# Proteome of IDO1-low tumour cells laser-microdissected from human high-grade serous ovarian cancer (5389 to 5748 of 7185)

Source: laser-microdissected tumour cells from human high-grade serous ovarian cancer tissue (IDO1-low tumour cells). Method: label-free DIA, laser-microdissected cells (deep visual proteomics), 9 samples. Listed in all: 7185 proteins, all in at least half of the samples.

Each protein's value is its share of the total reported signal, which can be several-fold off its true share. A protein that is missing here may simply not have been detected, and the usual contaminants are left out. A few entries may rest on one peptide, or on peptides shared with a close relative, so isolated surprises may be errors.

| rank | symbol | protein name | abundance (ppm) |
| --- | --- | --- | --- |
| 5389 | PSMG3 | Proteasome assembly chaperone 3 | 18 |
| 5390 | LRRC57 | Leucine-rich repeat-containing protein 57 | 18 |
| 5391 | EFR3A | Protein EFR3 homolog A | 18 |
| 5392 | MAPK9 | Mitogen-activated protein kinase 9 | 17 |
| 5393 | POLR3D | DNA-directed RNA polymerase III subunit RPC4 | 17 |
| 5394 | VCAN | Versican core protein | 17 |
| 5395 | COL9A2 | Collagen alpha-2(IX) chain | 17 |
| 5396 | POLR2D | DNA-directed RNA polymerase II subunit RPB4 | 17 |
| 5397 | MED9 | Mediator of RNA polymerase II transcription subunit 9 | 17 |
| 5398 | LRRFIP2 | Leucine-rich repeat flightless-interacting protein 2 | 17 |
| 5399 | ATAT1 | Alpha-tubulin N-acetyltransferase 1 | 17 |
| 5400 | CD82 | CD82 antigen | 17 |
| 5401 | TTC9C | Tetratricopeptide repeat protein 9C | 17 |
| 5402 | MRPS11 | Small ribosomal subunit protein uS11m | 17 |
| 5403 | ZKSCAN8 | Zinc finger protein with KRAB and SCAN domains 8 | 17 |
| 5404 | MYORG | Myogenesis-regulating glycosidase | 17 |
| 5405 | APOOL | MICOS complex subunit MIC27 | 17 |
| 5406 | NRBP2 | Nuclear receptor-binding protein 2 | 17 |
| 5407 | MBIP | MAP3K12-binding inhibitory protein 1 | 17 |
| 5408 | USP3 | Ubiquitin carboxyl-terminal hydrolase 3 | 17 |
| 5409 | VPS72 | Vacuolar protein sorting-associated protein 72 homolog | 17 |
| 5410 | PTDSS2 | Phosphatidylserine synthase 2 | 17 |
| 5411 | EMSY | BRCA2-interacting transcriptional repressor EMSY | 17 |
| 5412 | SRP19 | Signal recognition particle 19 kDa protein | 17 |
| 5413 | ZFP64 | Zinc finger protein 64 | 17 |
| 5414 | FNDC3A | Fibronectin type-III domain-containing protein 3A | 17 |
| 5415 | P4HTM | Transmembrane prolyl 4-hydroxylase | 17 |
| 5416 | TRUB2 | Pseudouridylate synthase TRUB2, mitochondrial | 17 |
| 5417 | RBP4 | Retinol-binding protein 4 | 17 |
| 5418 | MTO1 | 5-taurinomethyluridine-[tRNA] synthase subunit MTO1, mitochondrial | 17 |
| 5419 | PYGO2 | Pygopus homolog 2 | 17 |
| 5420 | CCDC51 | Mitochondrial potassium channel | 17 |
| 5421 | THAP12 | 52 kDa repressor of the inhibitor of the protein kinase | 17 |
| 5422 | CNOT6L | CCR4-NOT transcription complex subunit 6-like | 17 |
| 5423 | UBR2 | E3 ubiquitin-protein ligase UBR2 | 17 |
| 5424 | MPDU1 | Mannose-P-dolichol utilization defect 1 protein | 17 |
| 5425 | ALG3 | Dol-P-Man:Man(5)GlcNAc(2)-PP-Dol alpha-1,3-mannosyltransferase | 17 |
| 5426 | GAS2L2 | GAS2-like protein 2 | 17 |
| 5427 | BTN3A1 | Butyrophilin subfamily 3 member A1 | 17 |
| 5428 | BAIAP2L1 | BAR/IMD domain-containing adapter protein 2-like 1 | 17 |
| 5429 | CDC123 | Translation initiation factor eIF2 assembly protein | 17 |
| 5430 | TMEM209 | Transmembrane protein 209 | 17 |
| 5431 | ADAM9 | Disintegrin and metalloproteinase domain-containing protein 9 | 17 |
| 5432 | XIAP | E3 ubiquitin-protein ligase XIAP | 17 |
| 5433 | HAUS6 | HAUS augmin-like complex subunit 6 | 17 |
| 5434 | DDHD2 | Triacylglycerol hydrolase DDHD2 | 17 |
| 5435 | CISD1 | CDGSH iron-sulfur domain-containing protein 1 | 17 |
| 5436 | TNFAIP3 | Tumor necrosis factor alpha-induced protein 3 | 17 |
| 5437 | CARD19 | Caspase recruitment domain-containing protein 19 | 17 |
| 5438 | VPS37A | Vacuolar protein sorting-associated protein 37A | 17 |
| 5439 | TRAPPC11 | Trafficking protein particle complex subunit 11 | 17 |
| 5440 | DAB2IP | Disabled homolog 2-interacting protein | 17 |
| 5441 | TOM1L1 | TOM1-like protein 1 | 17 |
| 5442 | C1R | Complement C1r subcomponent | 17 |
| 5443 | SIRT1 | NAD-dependent protein deacetylase sirtuin-1 | 17 |
| 5444 | PTPN14 | Tyrosine-protein phosphatase non-receptor type 14 | 17 |
| 5445 | THEMIS2 | Protein THEMIS2 | 17 |
| 5446 | ING3 | Inhibitor of growth protein 3 | 17 |
| 5447 | CLK2 | Dual specificity protein kinase CLK2 | 17 |
| 5448 | NISCH | Nischarin | 17 |
| 5449 | CRB2 | Protein crumbs homolog 2 | 17 |
| 5450 | ACTR6 | Actin-related protein 6 | 17 |
| 5451 | VAV2 | Guanine nucleotide exchange factor VAV2 | 17 |
| 5452 | MDM1 | Nuclear protein MDM1 | 17 |
| 5453 | PPP1R12C | Protein phosphatase 1 regulatory subunit 12C | 17 |
| 5454 | GNPTG | N-acetylglucosamine-1-phosphotransferase subunit gamma | 17 |
| 5455 | ZHX1 | Zinc fingers and homeoboxes protein 1 | 17 |
| 5456 | LMBR1 | Limb region 1 protein homolog | 17 |
| 5457 | POLRMT | DNA-directed RNA polymerase, mitochondrial | 17 |
| 5458 | FBP1 | Fructose-1,6-bisphosphatase 1 | 17 |
| 5459 | TEP1 | Telomerase protein component 1 | 17 |
| 5460 | ATRN | Attractin | 17 |
| 5461 | MALT1 | Mucosa-associated lymphoid tissue lymphoma translocation protein 1 | 17 |
| 5462 | SIGIRR | Single Ig IL-1-related receptor | 17 |
| 5463 | CAVIN1 | Caveolae-associated protein 1 | 17 |
| 5464 | ASAP1 | Arf-GAP with SH3 domain, ANK repeat and PH domain-containing protein 1 | 17 |
| 5465 | TMEM106B | Transmembrane protein 106B | 17 |
| 5466 | EIF2B2 | Translation initiation factor eIF2B subunit beta | 17 |
| 5467 | STRIP1 | Striatin-interacting protein 1 | 17 |
| 5468 | TRIM32 | E3 ubiquitin-protein ligase TRIM32 | 17 |
| 5469 | RBBP8 | DNA endonuclease RBBP8 | 17 |
| 5470 | RAB29 | Ras-related protein Rab-7L1 | 17 |
| 5471 | CEP97 | Centrosomal protein of 97 kDa | 17 |
| 5472 | EPDR1 | Mammalian ependymin-related protein 1 | 17 |
| 5473 | CFAP45 | Cilia- and flagella-associated protein 45 | 17 |
| 5474 | LRRC20 | Leucine-rich repeat-containing protein 20 | 17 |
| 5475 | MRM1 | rRNA methyltransferase 1, mitochondrial | 17 |
| 5476 | UNC93B1 | Protein unc-93 homolog B1 | 17 |
| 5477 | NRBP1 | Nuclear receptor-binding protein | 17 |
| 5478 | CACNA2D1 | Voltage-dependent calcium channel subunit alpha-2/delta-1 | 17 |
| 5479 | STOM | Stomatin | 17 |
| 5480 | PELO | Protein pelota homolog | 17 |
| 5481 | AKT1 | RAC-alpha serine/threonine-protein kinase | 17 |
| 5482 | SNF8 | Vacuolar-sorting protein SNF8 | 17 |
| 5483 | KDELR1 | ER lumen protein-retaining receptor 1 | 17 |
| 5484 | GOSR2 | Golgi SNAP receptor complex member 2 | 17 |
| 5485 | CAAP1 | Caspase activity and apoptosis inhibitor 1 | 17 |
| 5486 | PKHD1L1 | Fibrocystin-L | 17 |
| 5487 | CERS2 | Ceramide synthase 2 | 17 |
| 5488 | MED26 | Mediator of RNA polymerase II transcription subunit 26 | 17 |
| 5489 | MAP3K20 | Mitogen-activated protein kinase kinase kinase 20 | 17 |
| 5490 | MRPL34 | Large ribosomal subunit protein bL34m | 17 |
| 5491 | FUT11 | GDP-fucose protein O-fucosyltransferase 4 | 17 |
| 5492 | TCAF1 | TRPM8 channel-associated factor 1 | 17 |
| 5493 | DLG4 | Disks large homolog 4 | 17 |
| 5494 | CPM | Carboxypeptidase M | 17 |
| 5495 | USP25 | Ubiquitin carboxyl-terminal hydrolase 25 | 17 |
| 5496 | GLB1L2 | Beta-galactosidase-1-like protein 2 | 17 |
| 5497 | PLEKHG2 | Pleckstrin homology domain-containing family G member 2 | 17 |
| 5498 | RHBDF2 | Inactive rhomboid protein 2 | 17 |
| 5499 | ZBTB8OS | Protein archease | 17 |
| 5500 | RUFY2 | RUN and FYVE domain-containing protein 2 | 17 |
| 5501 | TIMELESS | Protein timeless homolog | 17 |
| 5502 | NFKBIB | NF-kappa-B inhibitor beta | 17 |
| 5503 | FAM241B | Protein FAM241B | 17 |
| 5504 | SULT1C2 | Sulfotransferase 1C2 | 17 |
| 5505 | ZNFX1 | NFX1-type zinc finger-containing protein 1 | 17 |
| 5506 | PCOLCE | Procollagen C-endopeptidase enhancer 1 | 17 |
| 5507 | TRIT1 | tRNA dimethylallyltransferase | 16 |
| 5508 | IGHA2 | Immunoglobulin heavy constant alpha 2 | 16 |
| 5509 | L3MBTL3 | Lethal(3)malignant brain tumor-like protein 3 | 16 |
| 5510 | PEX14 | Peroxisomal membrane protein PEX14 | 16 |
| 5511 | VAV1 | Proto-oncogene vav | 16 |
| 5512 | TPP1 | Tripeptidyl-peptidase 1 | 16 |
| 5513 | CNKSR1 | Connector enhancer of kinase suppressor of ras 1 | 16 |
| 5514 | KCTD15 | BTB/POZ domain-containing protein KCTD15 | 16 |
| 5515 | CD58 | Lymphocyte function-associated antigen 3 | 16 |
| 5516 | DLGAP5 | Disks large-associated protein 5 | 16 |
| 5517 | LIG4 | DNA ligase 4 | 16 |
| 5518 | CRIPT | Cysteine-rich PDZ-binding protein | 16 |
| 5519 | HAUS4 | HAUS augmin-like complex subunit 4 | 16 |
| 5520 | RIMOC1 | RAB7A-interacting MON1-CCZ1 complex subunit 1 | 16 |
| 5521 | ASAP2 | Arf-GAP with SH3 domain, ANK repeat and PH domain-containing protein 2 | 16 |
| 5522 | POLR1F | DNA-directed RNA polymerase I subunit RPA43 | 16 |
| 5523 | GK | Glycerol kinase | 16 |
| 5524 | CERS4 | Ceramide synthase 4 | 16 |
| 5525 | YRDC | Threonylcarbamoyl-AMP synthase | 16 |
| 5526 | LENG8 | Leukocyte receptor cluster member 8 | 16 |
| 5527 | POP5 | Ribonuclease P/MRP protein subunit POP5 | 16 |
| 5528 | MMP24OS | Protein MMP24OS | 16 |
| 5529 | TBC1D4 | TBC1 domain family member 4 | 16 |
| 5530 | PTPRK | Receptor-type tyrosine-protein phosphatase kappa | 16 |
| 5531 | SPINDOC | Spindlin interactor and repressor of chromatin-binding protein | 16 |
| 5532 | TDP2 | Tyrosyl-DNA phosphodiesterase 2 | 16 |
| 5533 | TRIM38 | E3 ubiquitin-protein ligase TRIM38 | 16 |
| 5534 | GON4L | GON-4-like protein | 16 |
| 5535 | ADPRH | ADP-ribosylhydrolase ARH1 | 16 |
| 5536 | GPR108 | Protein GPR108 | 16 |
| 5537 | CC2D2B | Protein CC2D2B | 16 |
| 5538 | KHDC4 | KH homology domain-containing protein 4 | 16 |
| 5539 | ZC3H8 | Zinc finger CCCH domain-containing protein 8 | 16 |
| 5540 | EHF | ETS homologous factor | 16 |
| 5541 | FAT2 | Protocadherin Fat 2 | 16 |
| 5542 | HACL1 | 2-hydroxyacyl-CoA lyase 1 | 16 |
| 5543 | COMTD1 | Catechol O-methyltransferase domain-containing protein 1 | 16 |
| 5544 | AGFG2 | Arf-GAP domain and FG repeat-containing protein 2 | 16 |
| 5545 | ABCA13 | ATP-binding cassette sub-family A member 13 | 16 |
| 5546 | L3MBTL2 | Lethal(3)malignant brain tumor-like protein 2 | 16 |
| 5547 | PRPSAP1 | Phosphoribosyl pyrophosphate synthase-associated protein 1 | 16 |
| 5548 | TERF2 | Telomeric repeat-binding factor 2 | 16 |
| 5549 | BORCS6 | BLOC-1-related complex subunit 6 | 16 |
| 5550 | ARSB | Arylsulfatase B | 16 |
| 5551 | LRMDA | Leucine-rich melanocyte differentiation-associated protein | 16 |
| 5552 | TIGAR | Fructose-2,6-bisphosphatase TIGAR | 16 |
| 5553 | NSUN6 | tRNA (cytosine(72)-C(5))-methyltransferase NSUN6 | 16 |
| 5554 | SLC30A6 | Zinc transporter 6 | 16 |
| 5555 | EGFR | Epidermal growth factor receptor | 16 |
| 5556 | KIF21A | Kinesin-like protein KIF21A | 16 |
| 5557 | HAUS5 | HAUS augmin-like complex subunit 5 | 16 |
| 5558 | UCK1 | Uridine-cytidine kinase 1 | 16 |
| 5559 | TYMS | Thymidylate synthase | 16 |
| 5560 | MRPL16 | Large ribosomal subunit protein uL16m | 16 |
| 5561 | ANPEP | Aminopeptidase N | 16 |
| 5562 | PCMTD2 | Protein-L-isoaspartate O-methyltransferase domain-containing protein 2 | 16 |
| 5563 | CLCN7 | H(+)/Cl(-) exchange transporter 7 | 16 |
| 5564 | EPHB2 | Ephrin type-B receptor 2 | 16 |
| 5565 | STK11IP | Serine/threonine-protein kinase 11-interacting protein | 16 |
| 5566 | STK26 | Serine/threonine-protein kinase 26 | 16 |
| 5567 | TAF10 | Transcription initiation factor TFIID subunit 10 | 16 |
| 5568 | RTN4IP1 | NAD(P)H oxidoreductase RTN4IP1, mitochondrial | 16 |
| 5569 | ITFG1 | T-cell immunomodulatory protein | 16 |
| 5570 | SLC16A3 | Monocarboxylate transporter 4 | 16 |
| 5571 | SPICE1 | Spindle and centriole-associated protein 1 | 16 |
| 5572 | CCDC102A | Coiled-coil domain-containing protein 102A | 16 |
| 5573 | ARMC9 | LisH domain-containing protein ARMC9 | 16 |
| 5574 | RASSF7 | Ras association domain-containing protein 7 | 16 |
| 5575 | UBP1 | Upstream-binding protein 1 | 16 |
| 5576 | PRKAR2B | cAMP-dependent protein kinase type II-beta regulatory subunit | 16 |
| 5577 | WIPF1 | WAS/WASL-interacting protein family member 1 | 16 |
| 5578 | PCDHB2 | Protocadherin beta-2 | 16 |
| 5579 | PRKACB | cAMP-dependent protein kinase catalytic subunit beta | 16 |
| 5580 | APOL1 | Apolipoprotein L1 | 16 |
| 5581 | IFT70A | Intraflagellar transport protein 70A | 16 |
| 5582 | STBD1 | Starch-binding domain-containing protein 1 | 16 |
| 5583 | MGA | MAX gene-associated protein | 16 |
| 5584 | HSPA4L | Heat shock 70 kDa protein 4L | 16 |
| 5585 | CLSTN1 | Calsyntenin-1 | 16 |
| 5586 | SOX5 | Transcription factor SOX-5 | 16 |
| 5587 | SLC20A2 | Sodium-dependent phosphate transporter 2 | 16 |
| 5588 | CEP170B | Centrosomal protein of 170 kDa protein B | 16 |
| 5589 | PDLIM2 | PDZ and LIM domain protein 2 | 16 |
| 5590 | SLMAP | Sarcolemmal membrane-associated protein | 16 |
| 5591 | VWA1 | von Willebrand factor A domain-containing protein 1 | 16 |
| 5592 | NOA1 | Nitric oxide-associated protein 1 | 16 |
| 5593 | AKTIP | AKT-interacting protein | 16 |
| 5594 | SNX8 | Sorting nexin-8 | 16 |
| 5595 | MTMR6 | Phosphatidylinositol-3,5-bisphosphate 3-phosphatase MTMR6 | 16 |
| 5596 | FRA10AC1 | Protein FRA10AC1 | 16 |
| 5597 | SQLE | Squalene monooxygenase | 16 |
| 5598 | GAS6 | Growth arrest-specific protein 6 | 16 |
| 5599 | SLC39A7 | Zinc transporter SLC39A7 | 16 |
| 5600 | IFRD2 | Interferon-related developmental regulator 2 | 16 |
| 5601 | FCF1 | rRNA-processing protein FCF1 homolog | 16 |
| 5602 | CEP135 | Centrosomal protein of 135 kDa | 16 |
| 5603 | RNASEH2B | Ribonuclease H2 subunit B | 16 |
| 5604 | UAP1 | UDP-N-acetylhexosamine pyrophosphorylase | 16 |
| 5605 | INTS8 | Integrator complex subunit 8 | 16 |
| 5606 | PXDC1 | PX domain-containing protein 1 | 16 |
| 5607 | CRBN | Protein cereblon | 16 |
| 5608 | TAF5L | TAF5-like RNA polymerase II p300/CBP-associated factor-associated factor 65 kDa subunit 5L | 16 |
| 5609 | XPR1 | Solute carrier family 53 member 1 | 16 |
| 5610 | LPIN1 | Phosphatidate phosphatase LPIN1 | 16 |
| 5611 | OLFML3 | Olfactomedin-like protein 3 | 16 |
| 5612 | ADSS1 | Adenylosuccinate synthetase isozyme 1 | 16 |
| 5613 | TAF2 | Transcription initiation factor TFIID subunit 2 | 16 |
| 5614 | CTDNEP1 | CTD nuclear envelope phosphatase 1 | 16 |
| 5615 | BCL11A | BCL11 transcription factor A | 16 |
| 5616 | C2orf88 | Small membrane A-kinase anchor protein | 16 |
| 5617 | MGAT2 | Alpha-1,6-mannosyl-glycoprotein 2-beta-N-acetylglucosaminyltransferase | 16 |
| 5618 | CELF2 | CUGBP Elav-like family member 2 | 16 |
| 5619 | ISCA1 | Iron-sulfur cluster assembly 1 homolog, mitochondrial | 16 |
| 5620 | SMG7 | Nonsense-mediated mRNA decay factor SMG7 | 16 |
| 5621 | NOVA2 | RNA-binding protein Nova-2 | 16 |
| 5622 | UBXN10 | UBX domain-containing protein 10 | 16 |
| 5623 | AEBP1 | Adipocyte enhancer-binding protein 1 | 16 |
| 5624 | STX3 | Syntaxin-3 | 16 |
| 5625 | NEBL | Nebulette | 16 |
| 5626 | ST3GAL1 | CMP-N-acetylneuraminate-beta-galactosamide-alpha-2,3-sialyltransferase 1 | 16 |
| 5627 | PTPRU | Receptor-type tyrosine-protein phosphatase U | 15 |
| 5628 | MRTFB | Myocardin-related transcription factor B | 15 |
| 5629 | ITCH | E3 ubiquitin-protein ligase Itchy homolog | 15 |
| 5630 | GLMN | Glomulin | 15 |
| 5631 | SYNPO2 | Synaptopodin-2 | 15 |
| 5632 | TRPM4 | Transient receptor potential cation channel subfamily M member 4 | 15 |
| 5633 | TNRC6B | Trinucleotide repeat-containing gene 6B protein | 15 |
| 5634 | PLPP3 | Phospholipid phosphatase 3 | 15 |
| 5635 | RUNX3 | Runt-related transcription factor 3 | 15 |
| 5636 | TAF8 | Transcription initiation factor TFIID subunit 8 | 15 |
| 5637 | CEP290 | Centrosomal protein of 290 kDa | 15 |
| 5638 | ERCC4 | DNA repair endonuclease XPF | 15 |
| 5639 | ARHGAP29 | Rho GTPase-activating protein 29 | 15 |
| 5640 | TAMM41 | Phosphatidate cytidylyltransferase, mitochondrial | 15 |
| 5641 | RASSF2 | Ras association domain-containing protein 2 | 15 |
| 5642 | KIF7 | Kinesin-like protein KIF7 | 15 |
| 5643 | HOXD8 | Homeobox protein Hox-D8 | 15 |
| 5644 | PTPMT1 | Phosphatidylglycerophosphatase and protein-tyrosine phosphatase 1 | 15 |
| 5645 | FOXJ1 | Forkhead box protein J1 | 15 |
| 5646 | ZNF217 | Zinc finger protein 217 | 15 |
| 5647 | FBXL6 | F-box/LRR-repeat protein 6 | 15 |
| 5648 | PACS2 | Phosphofurin acidic cluster sorting protein 2 | 15 |
| 5649 | CLK3 | Dual specificity protein kinase CLK3 | 15 |
| 5650 | USP32 | Ubiquitin carboxyl-terminal hydrolase 32 | 15 |
| 5651 | SLC41A3 | Solute carrier family 41 member 3 | 15 |
| 5652 | TYK2 | Non-receptor tyrosine-protein kinase TYK2 | 15 |
| 5653 | RING1 | E3 ubiquitin-protein ligase RING1 | 15 |
| 5654 | TDRKH | Tudor and KH domain-containing protein | 15 |
| 5655 | ZDHHC20 | Palmitoyltransferase ZDHHC20 | 15 |
| 5656 | SDCBP2 | Syntenin-2 | 15 |
| 5657 | LAMTOR2 | Ragulator complex protein LAMTOR2 | 15 |
| 5658 | PGS1 | CDP-diacylglycerol--glycerol-3-phosphate 3-phosphatidyltransferase, mitochondrial | 15 |
| 5659 | TTI1 | TELO2-interacting protein 1 homolog | 15 |
| 5660 | ZSWIM8 | Zinc finger SWIM domain-containing protein 8 | 15 |
| 5661 | GALNS | N-acetylgalactosamine-6-sulfatase | 15 |
| 5662 | EXOSC7 | Exosome complex component RRP42 | 15 |
| 5663 | ELMO3 | Engulfment and cell motility protein 3 | 15 |
| 5664 | ANK2 | Ankyrin-2 | 15 |
| 5665 | DOCK10 | Dedicator of cytokinesis protein 10 | 15 |
| 5666 | COMMD1 | COMM domain-containing protein 1 | 15 |
| 5667 | SHPK | Sedoheptulokinase | 15 |
| 5668 | JUNB | Transcription factor JunB | 15 |
| 5669 | CRYAA | Alpha-crystallin A chain | 15 |
| 5670 | MTFMT | Methionyl-tRNA formyltransferase, mitochondrial | 15 |
| 5671 | DENND10P1/DENND10 | Putative DENN domain-containing protein 10 B | 15 |
| 5672 | PHC1 | Polyhomeotic-like protein 1 | 15 |
| 5673 | PRDM10 | PR domain zinc finger protein 10 | 15 |
| 5674 | RAB28 | Ras-related protein Rab-28 | 15 |
| 5675 | ERAL1 | GTPase Era, mitochondrial | 15 |
| 5676 | TUT7 | Terminal uridylyltransferase 7 | 15 |
| 5677 | INPP4A | Inositol polyphosphate-4-phosphatase type I A | 15 |
| 5678 | RNPC3 | RNA-binding region-containing protein 3 | 15 |
| 5679 | HK3 | Hexokinase-3 | 15 |
| 5680 | KAT5 | Histone acetyltransferase KAT5 | 15 |
| 5681 | RELB | Transcription factor RelB | 15 |
| 5682 | NKIRAS2 | NF-kappa-B inhibitor-interacting Ras-like protein 2 | 15 |
| 5683 | NUP42 | Nucleoporin NUP42 | 15 |
| 5684 | SCO2 | Protein SCO2 homolog, mitochondrial | 15 |
| 5685 | SLC37A4 | Glucose-6-phosphate exchanger SLC37A4 | 15 |
| 5686 | MRPL35 | Large ribosomal subunit protein bL35m | 15 |
| 5687 | HECTD3 | E3 ubiquitin-protein ligase HECTD3 | 15 |
| 5688 | REEP4 | Receptor expression-enhancing protein 4 | 15 |
| 5689 | CDC20 | Cell division cycle protein 20 homolog | 15 |
| 5690 | IVNS1ABP | Influenza virus NS1A-binding protein | 15 |
| 5691 | LRRK1 | Leucine-rich repeat serine/threonine-protein kinase 1 | 15 |
| 5692 | C3orf38 | Uncharacterized protein C3orf38 | 15 |
| 5693 | CYBB | NADPH oxidase 2 | 15 |
| 5694 | TNFAIP8 | Tumor necrosis factor alpha-induced protein 8 | 15 |
| 5695 | BAZ2A | Bromodomain adjacent to zinc finger domain protein 2A | 15 |
| 5696 | HLA-DQA1 | HLA class II histocompatibility antigen, DQ alpha 1 chain | 15 |
| 5697 | GIPC2 | PDZ domain-containing protein GIPC2 | 15 |
| 5698 | DDX28 | Probable ATP-dependent RNA helicase DDX28 | 15 |
| 5699 | SLC25A29 | Mitochondrial basic amino acids transporter | 15 |
| 5700 | POLE | DNA polymerase epsilon catalytic subunit A | 15 |
| 5701 | NFRKB | Nuclear factor related to kappa-B-binding protein | 15 |
| 5702 | MIB2 | E3 ubiquitin-protein ligase MIB2 | 15 |
| 5703 | FZD2 | Frizzled-2 | 15 |
| 5704 | NARF | Nuclear prelamin A recognition factor | 15 |
| 5705 | ZCCHC3 | Zinc finger CCHC domain-containing protein 3 | 15 |
| 5706 | ZNF384 | Zinc finger protein 384 | 15 |
| 5707 | VRK2 | Serine/threonine-protein kinase VRK2 | 15 |
| 5708 | NF1 | Neurofibromin | 15 |
| 5709 | NDUFAF5 | Arginine-hydroxylase NDUFAF5, mitochondrial | 15 |
| 5710 | TMEM30A | Cell cycle control protein 50A | 15 |
| 5711 | KIF1C | Kinesin-like protein KIF1C | 15 |
| 5712 | PRKAA2 | 5'-AMP-activated protein kinase catalytic subunit alpha-2 | 15 |
| 5713 | COL2A1 | Collagen alpha-1(II) chain | 15 |
| 5714 | OSCP1 | Protein OSCP1 | 15 |
| 5715 | C6orf47 | Uncharacterized protein C6orf47 | 15 |
| 5716 | BCAS3 | BCAS3 microtubule associated cell migration factor | 15 |
| 5717 | CHD6 | Chromodomain-helicase-DNA-binding protein 6 | 15 |
| 5718 | LACTB | Serine beta-lactamase-like protein LACTB, mitochondrial | 15 |
| 5719 | NDE1 | Nuclear distribution protein nudE homolog 1 | 15 |
| 5720 | STAM | Signal transducing adapter molecule 1 | 15 |
| 5721 | NDUFA7 | NADH dehydrogenase [ubiquinone] 1 alpha subcomplex subunit 7 | 15 |
| 5722 | CLN5 | Bis(monoacylglycero)phosphate synthase CLN5 | 15 |
| 5723 | TCTN3 | Tectonic-3 | 15 |
| 5724 | MMP7 | Matrilysin | 15 |
| 5725 | DHRS13 | Dehydrogenase/reductase SDR family member 13 | 15 |
| 5726 | RABGEF1 | Rab5 GDP/GTP exchange factor | 15 |
| 5727 | KMT2D | Histone-lysine N-methyltransferase 2D | 15 |
| 5728 | NUF2 | Kinetochore protein Nuf2 | 15 |
| 5729 | ME3 | NADP-dependent malic enzyme, mitochondrial | 15 |
| 5730 | CARNMT1 | Carnosine N-methyltransferase | 15 |
| 5731 | ARID4B | AT-rich interactive domain-containing protein 4B | 15 |
| 5732 | ACBD6 | Acyl-CoA-binding domain-containing protein 6 | 15 |
| 5733 | FBXO6 | F-box only protein 6 | 15 |
| 5734 | MZT2B | Mitotic-spindle organizing protein 2B | 15 |
| 5735 | MRM2 | rRNA methyltransferase 2, mitochondrial | 15 |
| 5736 | MGST1 | Microsomal glutathione S-transferase 1 | 15 |
| 5737 | RAP1GAP | Rap1 GTPase-activating protein 1 | 15 |
| 5738 | UEVLD | Ubiquitin-conjugating enzyme E2 variant 3 | 15 |
| 5739 | NOTCH3 | Neurogenic locus notch homolog protein 3 | 15 |
| 5740 | ITGAX | Integrin alpha-X | 15 |
| 5741 | CPS1 | Carbamoyl-phosphate synthase [ammonia], mitochondrial | 15 |
| 5742 | IGFBP7 | Insulin-like growth factor-binding protein 7 | 15 |
| 5743 | DHFR | Dihydrofolate reductase | 15 |
| 5744 | MRPS17 | Small ribosomal subunit protein uS17m | 15 |
| 5745 | TBPL1 | TATA box-binding protein-like 1 | 15 |
| 5746 | SGCE | Epsilon-sarcoglycan | 15 |
| 5747 | PCK1 | Phosphoenolpyruvate carboxykinase, cytosolic [GTP] | 15 |
| 5748 | MIX23 | Protein MIX23 | 15 |